Proteome of mouse 3T3-L1 cells on day 2 of adipocyte differentiation [1-329 of 2964]

3T3-L1 is a mouse fibroblast-derived preadipocyte line. A hormone cocktail converts it into fat-storing adipocytes over about a week. These untreated cultures were collected two days into that program, when the cells are only beginning to commit to the fat-cell fate.

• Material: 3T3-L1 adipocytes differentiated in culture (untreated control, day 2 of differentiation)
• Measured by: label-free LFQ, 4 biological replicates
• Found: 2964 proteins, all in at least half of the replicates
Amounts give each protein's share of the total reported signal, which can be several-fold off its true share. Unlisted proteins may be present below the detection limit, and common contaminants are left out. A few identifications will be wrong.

rank	gene name	name	abundance (%)
1	Actb	Actin, cytoplasmic 1	4
2	Hist1h2af/H2aj/H2ac15/…	Histone H2A type 1-F	2.8
3	H2bc4/H2bc9/H2bc7/…	Histone H2B type 1-C/E/G	2.8
4	Lgals1	Galectin-1	2
5	Eef1a1	Elongation factor 1-alpha 1	1.8
6	Gapdh	Glyceraldehyde-3-phosphate dehydrogenase	1.8
7	H4c1	Histone H4	1.4
8	Vim	Vimentin	1.3
9	Tubb4b/Tubb4a	Tubulin beta-4B chain	1
10	Actc1/Acta2/Actg2/…	Actin, alpha cardiac muscle 1	0.86
11	Ppia	Peptidyl-prolyl cis-trans isomerase A	0.85
12	Mif	Macrophage migration inhibitory factor	0.77
13	Tuba1a/Tuba3a	Tubulin alpha-1A chain	0.75
14	Hsp90ab1	Heat shock protein HSP 90-beta	0.71
15	Cse1l	Exportin-2	0.7
16	Pgk1	Phosphoglycerate kinase 1	0.65
17	Pkm	Pyruvate kinase PKM	0.62
18	H3-5/H3-3a/H3c1	Histone H3.3C	0.59
19	Tubb5	Tubulin beta-5 chain	0.58
20	Anxa2	Annexin A2	0.56
21	Eno1	Alpha-enolase	0.55
22	Hspa8	Heat shock cognate 71 kDa protein	0.53
23	Ahnak	AHNAK nucleoprotein	0.51
24	Serpinh1	Serpin H1	0.5
25	Pgam1	Phosphoglycerate mutase 1	0.44
26	Cfl1	Cofilin-1	0.43
27	Actg1	Actin, cytoplasmic 2	0.43
28	Ywhaz	14-3-3 protein zeta/delta	0.43
29	Anxa1	Annexin A1	0.42
30	S100a4	Protein S100-A4	0.41
31	Hspa5	Endoplasmic reticulum chaperone BiP	0.39
32	Ldha	L-lactate dehydrogenase A chain	0.38
33	Prdx2	Peroxiredoxin-2	0.38
34	Anxa5	Annexin A5	0.36
35	Gsn	Gelsolin	0.36
36	Arhgdia	Rho GDP-dissociation inhibitor 1	0.35
37	Nme1	Nucleoside diphosphate kinase A	0.35
38	Aldoa	Fructose-bisphosphate aldolase A	0.35
39	Dbi	Acyl-CoA-binding protein	0.33
40	S100a6	Protein S100-A6	0.32
41	Tpi1	Triosephosphate isomerase	0.32
42	Atp5f1b	ATP synthase F(1) complex catalytic subunit beta, mitochondrial	0.31
43	Myh9	Myosin-9	0.3
44	Pfn1	Profilin-1	0.3
45	Prdx4	Peroxiredoxin-4	0.29
46	Pebp1	Phosphatidylethanolamine-binding protein 1	0.29
47	Rps27a/Ubc/Ubb/…	Ubiquitin-ribosomal protein eS31 fusion protein	0.28
48	P4hb	Protein disulfide-isomerase	0.28
49	Rplp2	Large ribosomal subunit protein P2	0.28
50	Arhgdib	Rho GDP-dissociation inhibitor 2	0.27
51	Rpsa	Small ribosomal subunit protein uS2	0.27
52	Ywhae	14-3-3 protein epsilon	0.27
53	S100a10	Protein S100-A10	0.26
54	Lrrc59	Leucine-rich repeat-containing protein 59	0.25
55	Atp5f1a	ATP synthase F(1) complex subunit alpha, mitochondrial	0.25
56	Lmna	Prelamin-A/C	0.24
57	Arf3/Arf1/Arf2	ADP-ribosylation factor 3	0.24
58	Mdh2	Malate dehydrogenase, mitochondrial	0.24
59	Hspd1	60 kDa heat shock protein, mitochondrial	0.24
60	Psap	Prosaposin	0.24
61	Calm3/Calm2/Calm1	Calmodulin-3	0.23
62	Calr	Calreticulin	0.23
63	Rplp1	Large ribosomal subunit protein P1	0.23
64	Vdac1	Non-selective voltage-gated ion channel VDAC1	0.23
65	Rpl23	Large ribosomal subunit protein uL14	0.22
66	Gstp1	Glutathione S-transferase P 1	0.22
67	Pdia3	Protein disulfide-isomerase A3	0.22
68	Npm1	Nucleophosmin	0.21
69	Npc2	NPC intracellular cholesterol transporter 2	0.21
70	Lamp2	Lysosome-associated membrane glycoprotein 2	0.2
71	Hsp90b1	Endoplasmin	0.2
72	Rps20	Small ribosomal subunit protein uS10	0.2
73	Ahnak2	AHNAK nucleoprotein 2	0.2
74	Rps25	Small ribosomal subunit protein eS25	0.19
75	Ctsd	Cathepsin D	0.19
76	Tpm4	Tropomyosin alpha-4 chain	0.19
77	Got2	Aspartate aminotransferase, mitochondrial	0.19
78	Vcp	Transitional endoplasmic reticulum ATPase	0.19
79	Hist2h2aa1/H2ac20	Histone H2A type 2-A	0.18
80	Tpm1	Tropomyosin alpha-1 chain	0.18
81	Rplp0	Large ribosomal subunit protein uL10	0.18
82	Cyb5r3	NADH-cytochrome b5 reductase 3	0.17
83	Sod1	Superoxide dismutase [Cu-Zn]	0.17
84	Eef2	Elongation factor 2	0.17
85	Hnrnpk	Heterogeneous nuclear ribonucleoprotein K	0.17
86	Fn1	Fibronectin	0.16
87	Tpt1	Translationally-controlled tumor protein	0.16
88	Rpl4	Large ribosomal subunit protein uL4	0.16
89	Cstb	Cystatin-B	0.16
90	Rpl11	Large ribosomal subunit protein uL5	0.16
91	Rpl8	Large ribosomal subunit protein uL2	0.15
92	Rab7a	Ras-related protein Rab-7a	0.15
93	Eif4a1	Eukaryotic initiation factor 4A-I	0.15
94	Tmsb10	Thymosin beta-10	0.15
95	Rpl10a	Large ribosomal subunit protein uL1	0.15
96	Trmt1	tRNA (guanine(26)-N(2))-dimethyltransferase	0.15
97	Rpl30	Large ribosomal subunit protein eL30	0.15
98	H1-4	Histone H1.4	0.15
99	Ppp2r1a	Serine/threonine-protein phosphatase 2A 65 kDa regulatory subunit A alpha isoform	0.15
100	Vdac2	Non-selective voltage-gated ion channel VDAC2	0.15
101	Rpl7	Large ribosomal subunit protein uL30	0.15
102	Rack1	Small ribosomal subunit protein RACK1	0.15
103	Rps3a	Small ribosomal subunit protein eS1	0.15
104	Rps8	Small ribosomal subunit protein eS8	0.15
105	Eef1g	Elongation factor 1-gamma	0.15
106	Hnrnpu	Heterogeneous nuclear ribonucleoprotein U	0.15
107	Rab1a	Ras-related protein Rab-1A	0.15
108	Rpl24	Large ribosomal subunit protein eL24	0.15
109	Rpl6	Large ribosomal subunit protein eL6	0.15
110	Rps11	Small ribosomal subunit protein uS17	0.14
111	Prdx1	Peroxiredoxin-1	0.14
112	Col1a1	Collagen alpha-1(I) chain	0.14
113	Pcbp1	Poly(rC)-binding protein 1	0.14
114	Rab6a	Ras-related protein Rab-6A	0.14
115	Hspa9	Stress-70 protein, mitochondrial	0.14
116	Rpl23a	Large ribosomal subunit protein uL23	0.13
117	Pdia6	Protein disulfide-isomerase A6	0.13
118	Rps15a	Small ribosomal subunit protein uS8	0.13
119	Eef1d	Elongation factor 1-delta	0.13
120	Rps13	Small ribosomal subunit protein uS15	0.13
121	Rpl9	Large ribosomal subunit protein uL6	0.13
122	Phgdh	D-3-phosphoglycerate dehydrogenase	0.13
123	H1-2	Histone H1.2	0.13
124	Lamp1	Lysosome-associated membrane glycoprotein 1	0.13
125	Cd81	CD81 antigen	0.13
126	Clic1	Chloride intracellular channel protein 1	0.13
127	Rps4x	Small ribosomal subunit protein eS4	0.13
128	Hspe1	10 kDa heat shock protein, mitochondrial	0.13
129	Ncl	Nucleolin	0.12
130	Rps28	Small ribosomal subunit protein eS28	0.12
131	Rpl27	Large ribosomal subunit protein eL27	0.12
132	Rpl12	Large ribosomal subunit protein uL11	0.12
133	Hsp90aa1	Heat shock protein HSP 90-alpha	0.12
134	Prdx6	Peroxiredoxin-6	0.12
135	Rpl35	Large ribosomal subunit protein uL29	0.12
136	Rps16	Small ribosomal subunit protein uS9	0.12
137	Rpl7a	Large ribosomal subunit protein eL8	0.12
138	Rpl27a	Large ribosomal subunit protein uL15	0.12
139	Col1a2	Collagen alpha-2(I) chain	0.12
140	Tuba1b	Tubulin alpha-1B chain	0.12
141	Rps2	Small ribosomal subunit protein uS5	0.12
142	Calu	Calumenin	0.12
143	Rpl13	Large ribosomal subunit protein eL13	0.11
144	Ftl1	Ferritin light chain 1	0.11
145	Fabp5	Fatty acid-binding protein 5	0.11
146	Ran	GTP-binding nuclear protein Ran	0.11
147	Txn	Thioredoxin	0.11
148	Col6a3	Collagen alpha-3(VI) chain	0.11
149	Slc25a5	ADP/ATP translocase 2	0.11
150	Rpl18	Large ribosomal subunit protein eL18	0.11
151	Kpnb1	Importin subunit beta-1	0.11
152	Tkt	Transketolase	0.11
153	Actn1	Alpha-actinin-1	0.11
154	Cct2	T-complex protein 1 subunit beta	0.11
155	H2az2/H2az1	Histone H2A.V	0.11
156	Slc25a4	ADP/ATP translocase 1	0.1
157	Idh2	Isocitrate dehydrogenase [NADP], mitochondrial	0.1
158	Cct3	T-complex protein 1 subunit gamma	0.1
159	Uba1	Ubiquitin-like modifier-activating enzyme 1	0.1
160	Cltc	Clathrin heavy chain 1	0.1
161	Ckap4	Cytoskeleton-associated protein 4	0.1
162	Rps17	Small ribosomal subunit protein eS17	0.1
163	St13	Hsc70-interacting protein	0.1
164	Vcan	Versican core protein	0.1
165	Syne1	Nesprin-1	0.1
166	Cct6a	T-complex protein 1 subunit zeta	0.1
167	Coro1b	Coronin-1B	0.1
168	Amacr	Alpha-methylacyl-CoA racemase	0.1
169	Dpysl2	Dihydropyrimidinase-related protein 2	0.099
170	Rps12	Small ribosomal subunit protein eS12	0.099
171	Tpm3-rs7	Tropomyosin 3, related sequence 7	0.099
172	Col3a1	Collagen alpha-1(III) chain	0.099
173	Mtco2	Cytochrome c oxidase subunit 2	0.098
174	Ppib	Peptidyl-prolyl cis-trans isomerase B	0.098
175	Mybbp1a	Myb-binding protein 1A	0.098
176	Rps3	Small ribosomal subunit protein uS3	0.098
177	Nme2	Nucleoside diphosphate kinase B	0.098
178	Gnai2	Guanine nucleotide-binding protein G(i) subunit alpha-2	0.098
179	Capza2	F-actin-capping protein subunit alpha-2	0.097
180	Tagln2	Transgelin-2	0.097
181	Psmd3	26S proteasome non-ATPase regulatory subunit 3	0.095
182	Rpl10/Rpl10l	Large ribosomal subunit protein uL16	0.094
183	Flna	Filamin-A	0.094
184	Anxa4	Annexin A4	0.094
185	Etfb	Electron transfer flavoprotein subunit beta	0.094
186	Vat1	Synaptic vesicle membrane protein VAT-1 homolog	0.093
187	Arf5	ADP-ribosylation factor 5	0.093
188	Ctsb	Cathepsin B	0.092
189	Myl6	Myosin light polypeptide 6	0.091
190	Etfa	Electron transfer flavoprotein subunit alpha, mitochondrial	0.091
191	Rrbp1	Ribosome-binding protein 1	0.09
192	Eif5a/Eif5a2	Eukaryotic translation initiation factor 5A-1	0.09
193	Rpl21	Large ribosomal subunit protein eL21	0.089
194	Hnrnpd	Heterogeneous nuclear ribonucleoprotein D0	0.088
195	Septin7	Septin-7	0.087
196	Atox1	Copper transport protein ATOX1	0.087
197	Phb1	Prohibitin 1	0.086
198	Rpl5	Large ribosomal subunit protein uL18	0.086
199	H2ax/H2ac21	Histone H2AX	0.086
200	Cct4	T-complex protein 1 subunit delta	0.086
201	Nutf2	Nuclear transport factor 2	0.086
202	Hnrnpa3	Heterogeneous nuclear ribonucleoprotein A3	0.085
203	Rps27l/Rps27	Small ribosomal subunit protein eS27-like	0.085
204	Rpn2	Dolichyl-diphosphooligosaccharide--protein glycosyltransferase subunit 2	0.084
205	Ifi30	Gamma-interferon-inducible lysosomal thiol reductase	0.083
206	Serpinb6	Serpin B6	0.082
207	Rpl3	Large ribosomal subunit protein uL3	0.082
208	Rps14	Small ribosomal subunit protein uS11	0.082
209	Cox4i1	Cytochrome c oxidase subunit 4 isoform 1, mitochondrial	0.081
210	Gnb2	Guanine nucleotide-binding protein G(I)/G(S)/G(T) subunit beta-2	0.079
211	Eef1b	Elongation factor 1-beta	0.079
212	Gdi2	Rab GDP dissociation inhibitor beta	0.079
213	Phb2	Prohibitin-2	0.078
214	Rap1b	Ras-related protein Rap-1b	0.078
215	Ptbp1	Polypyrimidine tract-binding protein 1	0.077
216	Rps9	Small ribosomal subunit protein uS4	0.077
217	Acat1	Acetyl-CoA acetyltransferase, mitochondrial	0.077
218	Cavin1	Caveolae-associated protein 1	0.077
219	H1-5	Histone H1.5	0.077
220	Tcp1	T-complex protein 1 subunit alpha	0.077
221	Wdr1	WD repeat-containing protein 1	0.076
222	Hnrnpa2b1	Heterogeneous nuclear ribonucleoproteins A2/B1	0.076
223	Hdlbp	Vigilin	0.076
224	Rps19	Small ribosomal subunit protein eS19	0.076
225	Canx	Calnexin	0.075
226	S100a11	Protein S100-A11	0.075
227	Hint1	Adenosine 5'-monophosphoramidase HINT1	0.075
228	Ranbp1	Ran-specific GTPase-activating protein	0.074
229	Grn	Progranulin	0.074
230	Pcna	Proliferating cell nuclear antigen	0.074
231	Ddx39b	Spliceosome RNA helicase Ddx39b	0.073
232	Fabp4	Fatty acid-binding protein, adipocyte	0.073
233	Atp6v1e1	V-type proton ATPase subunit E 1	0.072
234	Mtpn	Myotrophin	0.072
235	Cct8	T-complex protein 1 subunit theta	0.072
236	Akr1b1	Aldo-keto reductase family 1 member B1	0.072
237	Hnrnpf	Heterogeneous nuclear ribonucleoprotein F	0.072
238	Nap1l1	Nucleosome assembly protein 1-like 1	0.071
239	Msn	Moesin	0.071
240	Rps6	Small ribosomal subunit protein eS6	0.07
241	Cct5	T-complex protein 1 subunit epsilon	0.07
242	Atp6v1a	V-type proton ATPase catalytic subunit A	0.07
243	Rps18	Small ribosomal subunit protein uS13	0.07
244	Ywhag	14-3-3 protein gamma	0.069
245	Atp5po	ATP synthase peripheral stalk subunit OSCP, mitochondrial	0.069
246	Anp32b	Acidic leucine-rich nuclear phosphoprotein 32 family member B	0.069
247	Aars1	Alanine--tRNA ligase, cytoplasmic	0.069
248	Rprd2	Regulation of nuclear pre-mRNA domain-containing protein 2	0.069
249	Sfpq	Splicing factor, proline- and glutamine-rich	0.068
250	Col6a1	Collagen alpha-1(VI) chain	0.068
251	Pcbp2	Poly(rC)-binding protein 2	0.068
252	Syncrip	Heterogeneous nuclear ribonucleoprotein Q	0.068
253	Dync1h1	Cytoplasmic dynein 1 heavy chain 1	0.067
254	Fscn1	Fascin	0.067
255	Postn	Periostin	0.067
256	Atp1a1	Sodium/potassium-transporting ATPase subunit alpha-1	0.067
257	Rpl19	Large ribosomal subunit protein eL19	0.067
258	Ptn	Pleiotrophin	0.067
259	Ube2l3	Ubiquitin-conjugating enzyme E2 L3	0.067
260	Rpl14	Large ribosomal subunit protein eL14	0.067
261	Pdia4	Protein disulfide-isomerase A4	0.067
262	Mdh1	Malate dehydrogenase, cytoplasmic	0.066
263	Gsto1	Glutathione S-transferase omega-1	0.066
264	Txndc5	Thioredoxin domain-containing protein 5	0.066
265	Anxa6	Annexin A6	0.065
266	Rpl35a	Large ribosomal subunit protein eL33	0.065
267	Ybx1	Y-box-binding protein 1	0.065
268	Hnrnph1	Heterogeneous nuclear ribonucleoprotein H	0.065
269	Flnc	Filamin-C	0.065
270	Gstm1	Glutathione S-transferase Mu 1	0.064
271	Vwa8	von Willebrand factor A domain-containing protein 8	0.064
272	Idh1	Isocitrate dehydrogenase [NADP] cytoplasmic	0.064
273	Ppm1l	Protein phosphatase 1L	0.064
274	Psmc5	26S proteasome regulatory subunit 8	0.064
275	Glud1	Glutamate dehydrogenase 1, mitochondrial	0.063
276	Hcfc1	Host cell factor 1	0.063
277	Aldh2	Aldehyde dehydrogenase, mitochondrial	0.062
278	Map3k19	Mitogen-activated protein kinase kinase kinase 19	0.062
279	Hspa4	Heat shock 70 kDa protein 4	0.062
280	Hnrnpab	Heterogeneous nuclear ribonucleoprotein A/B	0.062
281	Rnh1	Ribonuclease inhibitor	0.062
282	Rpl18a	Large ribosomal subunit protein eL20	0.062
283	Septin2	Septin-2	0.061
284	Rhoa	Transforming protein RhoA	0.061
285	Ptges3	Prostaglandin E synthase 3	0.061
286	Prdx5	Peroxiredoxin-5, mitochondrial	0.061
287	Capg	Macrophage-capping protein	0.061
288	Gaa	Lysosomal alpha-glucosidase	0.061
289	Rpn1	Dolichyl-diphosphooligosaccharide--protein glycosyltransferase subunit 1	0.06
290	Cav1	Caveolin-1	0.06
291	Ppp2r3a	3222402P14Rik protein	0.06
292	Pnp	Purine nucleoside phosphorylase	0.06
293	Stip1	Stress-induced-phosphoprotein 1	0.06
294	Dstn	Destrin	0.059
295	Copz1	Coatomer subunit zeta-1	0.059
296	Actr3	Actin-related protein 3	0.059
297	Hnrnpc	Heterogeneous nuclear ribonucleoproteins C1/C2	0.059
298	Fus	RNA-binding protein FUS	0.059
299	Hnrnpm	Heterogeneous nuclear ribonucleoprotein M	0.059
300	Ube2d3/Ube2d2	Ubiquitin-conjugating enzyme E2 D3	0.059
301	Ugdh	UDP-glucose 6-dehydrogenase	0.059
302	Dpysl3	Dihydropyrimidinase-related protein 3	0.059
303	Atp6v1b2	V-type proton ATPase subunit B, brain isoform	0.058
304	Vdac3	Non-selective voltage-gated ion channel VDAC3	0.058
305	Ywhab	14-3-3 protein beta/alpha	0.057
306	Capzb	F-actin-capping protein subunit beta	0.057
307	Ctsa	Lysosomal protective protein	0.057
308	Eprs1	Bifunctional glutamate/proline--tRNA ligase	0.057
309	Cndp2	Cytosolic non-specific dipeptidase	0.057
310	Vcl	Vinculin	0.057
311	Prpf19	Pre-mRNA-processing factor 19	0.056
312	Cap1	Adenylyl cyclase-associated protein 1	0.056
313	Gars1	Glycine--tRNA ligase	0.056
314	Sparc	SPARC	0.056
315	Plec	Plectin	0.056
316	Pa2g4	Proliferation-associated protein 2G4	0.055
317	Afg2a	ATPase family gene 2 protein homolog A	0.055
318	Gns	N-acetylglucosamine-6-sulfatase	0.055
319	Rpl22	Large ribosomal subunit protein eL22	0.055
320	Ywhah	14-3-3 protein eta	0.054
321	Srm	Spermidine synthase	0.054
322	Cycs	Cytochrome c, somatic	0.054
323	Pcnx1	Pecanex-like protein 1	0.054
324	Naca	Nascent polypeptide-associated complex subunit alpha, muscle-specific form	0.054
325	Eif2s3x/Eif2s3y	Eukaryotic translation initiation factor 2 subunit 3, X-linked	0.054
326	Pgd	6-phosphogluconate dehydrogenase, decarboxylating	0.054
327	Rac1/Rac3	Ras-related C3 botulinum toxin substrate 1	0.054
328	Fbln2	Fibulin-2	0.054
329	Nono	Non-POU domain-containing octamer-binding protein	0.053

The most abundant proteins are cytoskeletal (actins, tubulins, vimentin), histones and glycolytic enzymes. Galectin-1, S100-A4 and collagen-processing Serpin H1 are also prominent. This fits fibroblast-like cells early in differentiation, before lipid-handling proteins dominate.